**Probable transcriptional regulator (PA2534) in Pseudomonas aeruginosa**

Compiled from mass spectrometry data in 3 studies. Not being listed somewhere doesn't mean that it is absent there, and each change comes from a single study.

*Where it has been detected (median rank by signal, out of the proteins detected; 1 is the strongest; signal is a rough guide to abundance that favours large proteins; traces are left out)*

cultured cells — rank 1800 of 3800 (2 studies, 1400 to 2300)

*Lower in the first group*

oxaborole-resistant mutant 5 vs wild type, in Pseudomonas aeruginosa cultured in LB medium to early stationary phase: 3.2x (n=4)
oxaborole-resistant mutant 7 vs wild type, in Pseudomonas aeruginosa cultured in LB medium to early stationary phase: 2.3x (n=4)
oxaborole-resistant mutant 11 vs wild type, in Pseudomonas aeruginosa cultured in LB medium to early stationary phase: 2x (n=4)